Galactose-1-phosphate uridylyltransferase (Galt) in Mus musculus [Q03249]

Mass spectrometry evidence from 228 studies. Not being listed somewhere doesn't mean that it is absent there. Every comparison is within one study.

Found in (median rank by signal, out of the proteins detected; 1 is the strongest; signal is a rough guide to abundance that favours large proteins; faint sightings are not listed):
- liver	no. 1600 of 5200 (71 studies, middle half 1400 to 2000)
- kidney tubules	no. 1800 of 6100 (2 studies, 1700 to 1900)
- soleus muscle	no. 1700 of 4800 (5 studies, 1400 to 2000)
- activated CD4+ T cells	no. 1900 of 4400 (1 study)
- heart	no. 2000 of 4600 (17 studies, middle half 1700 to 2200)
- mini-oocytes	no. 2400 of 6000 (1 study)
- naive CD4+ T cells	no. 2000 of 4200 (2 studies, 1900 to 2100)
- heart infarct border zone	no. 1700 of 2900 (1 study)
- left ventricle	no. 2200 of 4900 (4 studies, 2100 to 2300)
- colon (Mus musculus with Citrobacter rodentium)	no. 2200 of 4700 (1 study)
- spleen T cells	no. 1900 of 3300 (1 study)
- Paneth cells (Mus musculus with Salmonella enterica)	no. 2200 of 4600 (1 study)
- intestinal epithelial cells	no. 2900 of 7300 (1 study)
- hepatocytes	no. 2400 of 4900 (4 studies, 1100 to 4300)
- primary hepatocytes	no. 2400 of 4900 (2 studies, 1800 to 3000)
- quadriceps muscle	no. 2400 of 4700 (2 studies, 1900 to 2800)
- Paneth cells	no. 2400 of 4600 (1 study)
- right ventricle	no. 2500 of 4900 (3 studies, 2100 to 2700)
- right atrium	no. 2600 of 5500 (2 studies, 2400 to 2900)
- kidney	no. 2700 of 5900 (15 studies, middle half 1900 to 3100)
- glomeruli	no. 3600 of 9700 (1 study)
- gastrocnemius muscle	no. 2300 of 4100 (3 studies, 1600 to 2900)
- retina	no. 2800 of 6100 (3 studies, 2300 to 3700)
- left atrium	no. 2700 of 5300 (2 studies, 2300 to 3100)
- full-grown oocytes	no. 2400 of 4200 (1 study)
- small intestine	no. 2900 of 6000 (2 studies, 2900 to 3000)
- large intestine	no. 3200 of 7300 (1 study)
- intestine	no. 3300 of 7800 (2 studies, 2900 to 3700)
- heart left ventricle	no. 2500 of 4200 (1 study)
- embryonic stem cells	no. 3100 of 6800 (8 studies, middle half 2900 to 3500)
- midbrain	no. 2700 of 5100 (1 study)
- spleen B cells	no. 2900 of 5900 (2 studies, 2900 to 3000)
- AML cells	no. 2900 of 5600 (1 study)
- osteoclasts	no. 2300 of 3400 (1 study)
- hippocampus	no. 3300 of 6800 (3 studies, 3100 to 4400)
- cortex	no. 3300 of 6700 (1 study)
- bone marrow	no. 3500 of 7600 (2 studies, 2000 to 5100)
- diaphragm	no. 3200 of 6100 (1 study)
- femur	no. 3300 of 6200 (1 study)
- CGR8 cells	no. 3200 of 6000 (1 study)
- glomerulus	no. 3600 of 7200 (2 studies, 1600 to 5600)
- lung	no. 3600 of 7400 (6 studies, 2400 to 4600)
- pelvis	no. 3300 of 6100 (1 study)
- bone marrow neutrophils	no. 2700 of 4200 (1 study)
- gonadal adipose tissue	no. 3400 of 6400 (1 study)
- skeletal muscle	no. 2900 of 4600 (3 studies, 2200 to 4300)
- activated B cells	no. 3800 of 7800 (2 studies, 3000 to 4500)
- pancreas	no. 3700 of 7400 (2 studies, 3500 to 4000)
- Hepa 1-6 cells	no. 3800 of 7800 (1 study)
- spleen	no. 4000 of 8300 (5 studies, 2200 to 5300)
- dentate gyrus	no. 3000 of 4700 (1 study)
- colon	no. 3900 of 8200 (4 studies, 2600 to 4200)
- marginal zone B cells	no. 3100 of 4900 (1 study)
- splenic marginal zone B cells	no. 3100 of 4900 (1 study)
- T cells	no. 3400 of 6100 (3 studies, 1500 to 3600)
- spermatocytes	no. 3700 of 7000 (1 study)
- brain endothelial cells	no. 3800 of 7200 (1 study)
- RAW264.7 cells	no. 3600 of 6200 (1 study)
- striatum	no. 3800 of 7000 (2 studies, 2500 to 5100)
- spermatogonia	no. 3900 of 7300 (1 study)
- cerebral cortex	no. 3800 of 6900 (4 studies, 3300 to 4400)
- stomach	no. 4000 of 7700 (3 studies, 3600 to 4900)
- brown adipose tissue	no. 4100 of 7900 (1 study)
- naive CD8+ T cells	no. 3200 of 4700 (2 studies, 3000 to 3400)
- E0771 cells	no. 3600 of 6000 (1 study)
- CD8+ T cells	no. 3900 of 6900 (6 studies, 3100 to 4500)
- blood myeloid cells	no. 3700 of 6000 (1 study)
- CD4+ T cells	no. 4000 of 7100 (7 studies, 2600 to 4800)
- adipose tissue	no. 3800 of 6500 (1 study)
- subcutaneous white adipose tissue	no. 4000 of 7100 (2 studies, 3200 to 4900)
- cultured microglia	no. 4000 of 7000 (1 study)
- hypothalamus	no. 3700 of 6000 (1 study)
- leukemia stem cells	no. 3800 of 6100 (2 studies, 2300 to 5300)
- B cells	no. 4000 of 6800 (2 studies, 3300 to 4800)
- γδT17 cells	no. 3800 of 6100 (1 study)
- distal colon	no. 3800 of 6000 (1 study)
- brain	no. 4100 of 6700 (6 studies, 2600 to 5600)
- thymus	no. 4400 of 7900 (2 studies, 4300 to 4600)
- proximal colon	no. 3900 of 5900 (1 study)
- nucleus accumbens	no. 3700 of 5400 (1 study)
- ileum	no. 4000 of 6100 (1 study)
- splenic red pulp macrophages	no. 4100 of 6400 (1 study)
- immortalized bone marrow-derived macrophages	no. 4000 of 6300 (1 study)
- cerebellum	no. 4000 of 6200 (2 studies, 3500 to 4500)
- forearm bone	no. 4100 of 6400 (1 study)
- subcutaneous adipose tissue	no. 4900 of 8700 (1 study)
- pluripotent stem cells	no. 4400 of 7000 (1 study)
- BV-2 cells	no. 4800 of 8100 (1 study)
- visceral adipose tissue	no. 5100 of 8700 (1 study)
- posterior presomitic mesoderm	no. 4800 of 7800 (1 study)
- blood progenitor cells	no. 5000 of 8300 (1 study)
- pancreatic islets	no. 5100 of 8500 (2 studies, 4500 to 5800)
- colon epithelial cells	no. 4600 of 6800 (1 study)
- Th2 cells	no. 4700 of 7100 (1 study)
- spinal cord macrophages	no. 5100 of 8400 (1 study)
- embryo head	no. 4900 of 7400 (1 study)
- testis	no. 5600 of 9600 (2 studies, 4800 to 6400)
- ovary	no. 5100 of 7900 (1 study)
- microglia	no. 4900 of 7000 (3 studies, 3300 to 6600)
- anterior presomitic mesoderm	no. 5200 of 7800 (1 study)
- somites	no. 5300 of 7800 (1 study)
- neuroblastoma tumor	no. 5600 of 8200 (2 studies, 4300 to 6900)
- kidney glomerulus	no. 6100 of 8800 (1 study)
- embryonic fibroblasts	no. 6200 of 9000 (1 study)

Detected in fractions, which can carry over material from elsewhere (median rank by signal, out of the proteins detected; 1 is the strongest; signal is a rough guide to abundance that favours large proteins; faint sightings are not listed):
- liver, membranes	no. 800 of 3500 (1 study)
- primary hepatocytes, culture medium	no. 790 of 2900 (1 study)
- liver, cytoplasm	no. 1300 of 6600 (1 study)
- liver, nuclear extract	no. 1700 of 6500 (1 study)

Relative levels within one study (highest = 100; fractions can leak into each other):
- liver 100, kidney 52, brain 26
- liver 100, heart 92, bone marrow 80, small intestine 73, down to brain 15
- fractions of neural stem cells: nucleus 100, cytosol 10, whole 7

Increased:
- splenic follicular B cells from mice, sorted and activated in culture with anti-IgM and IL-4 for 24 h; Myc knockout vs control: 1.5-fold (n=3)
- single pre-implantation mouse embryos; mTOR inhibitor (5 days) vs normal E4.5: 1.6-fold (n=4)
- brain of C57BL/6J mice; 4 weeks vs 1 week of age: 2-fold (n=9)
- medium conditioned for 24 h by gonadal white adipose tissue adipocytes from high-fat-diet-fed mice; medium from Atg7 knockout adipocytes vs medium from wild type adipocytes, both on high-fat diet: 1.6-fold (n=4)
- mini-gut organoids grown from mouse Lgr5+ intestinal stem cells in Matrigel; differentiated enterocyte-like state (Wnt inhibition with IWP-2) vs crypt-like state (Wnt stimulation with CHIR99021): 3.4-fold (n=3)
- mini-gut organoids grown in Matrigel from mouse Lgr5+ intestinal stem cells; differentiated (Wnt inhibition, IWP-2) vs crypt-like (Wnt stimulation, CHIR99021): 3.3-fold (n=3)
- liver of male C57BL/6 mice; NPLC0393 vs no NPLC0393, both with CCl4: 1.6-fold (n=3)
- allograft tumors of mouse melanoma cells grown in C57BL/6 mice; Ndufs4 knockout vs non-targeting control: 1.3-fold (n=4)
- oocyte-like cells (mini-oocytes) induced in culture from mouse embryonic stem cells vs fully grown oocytes collected from ovaries of mice; 8F mini-oocytes (day 21) vs in vivo fully grown oocytes: 1.8-fold (n=3)
- pancreatic islets of female mice; beta-cell Vps41 knockout vs floxed control: 2.1-fold (n=3)
- sorted male germ cells from mouse testis; round spermatids vs late diplotene spermatocytes: 1.6-fold (n=3)
- sciatic nerve of C57BL/6J mice; 14-week-old vs 4-week-old females: 1.9-fold (n=3)
- sorted male germ cells from mouse testis; early diplotene vs late pachytene spermatocytes: 1.8-fold (n=3)
- spleen of C57BL/6J mice; 4 weeks vs 1 week of age: 2.1-fold (n=10)

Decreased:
- B cells purified from lymph nodes of adult C57BL/6 mice; anti-CD40 + IL-4 (40 h) vs naive: 3-fold (n=3)
- B cells purified from lymph nodes of adult C57BL/6 mice; anti-IgM (40 h) vs naive: 2.4-fold (n=3)
- B cells purified from lymph nodes of adult C57BL/6 mice; anti-IgM + anti-CD40 (40 h) vs naive: 3-fold (n=3)
- B cells purified from lymph nodes of adult C57BL/6 mice; anti-IgM + anti-CD40 + IL-4 (40 h) vs naive: 2.8-fold (n=3)
- B cells purified from lymph nodes of adult C57BL/6 mice; anti-IgM + IL-4 (40 h) vs naive: 2.9-fold (n=3)
- CD8 T cells from spleen of mice; Ant2 knockout vs wild type: quantified only in Wild type (n=5)
- CD8+ T cells from wild-type mice; CD3/CD28 stimulation for 48 h vs not stimulated, Foxk1 knockout: 2.7-fold (n=4)
- intestinal epithelial cells isolated from the colon of mice; wild-type Citrobacter rodentium infection vs uninfected: 1.7-fold (n=2)
- leukemia stem cell-enriched GFP+Kit+ bone marrow cells from mice transplanted with LSK cells transduced with an oncogene; AML1-ETO-driven vs MLL-AF9-driven leukemia: 2.3-fold (n=4)
- liver of male C57BL/6 mice; CCl4 vs olive oil control: 1.5-fold (n=3)
- liver of mice; liver-specific Lonp1 knockout vs wild type: 2-fold (n=3)
- liver of male C57BL/6J mice; cold (5 °C) vs thermoneutral (30 °C), 3 weeks: 1.6-fold (n=8)
- liver of mice; high-fat diet vs normal chow diet: 1.6-fold (n=8)
- oocytes isolated from mouse ovaries; postnatal day 15 vs day 10: 1.9-fold (n=6)
- sorted male germ cells from mouse testis; zygotene vs leptotene spermatocytes: 1.9-fold (n=3)

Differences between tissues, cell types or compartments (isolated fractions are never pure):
- Mus musculus; cTECs vs mTECs: 1.5-fold lower (n=3)
- Mus musculus; kidney vs brain: 1.9-fold higher (n=2)
- Mus musculus nuclear extract; kidney vs liver, ZT4: 2.9-fold lower (n=3)
- Mus musculus nuclear extract; kidney vs liver, ZT7: 3.5-fold lower (n=3)
- Mus musculus nuclear extract; kidney vs liver, ZT10: 2.5-fold lower (n=3)
- heart tissue of mice; left atrium vs left ventricle: 2-fold lower (n=3)
- Mus musculus; liver vs brain: 3.8-fold higher (n=2)
- Mus musculus nuclear extract; lung vs liver, ZT7: 4.2-fold lower (n=3)
- Mus musculus nuclear extract; lung vs liver, ZT10: 13-fold lower (n=3)
- mouse neural stem cells; nucleus vs whole cell input: 15-fold higher (n=4)
- mouse neural stem cells; nucleus vs cytosol: 8.4-fold higher (n=4)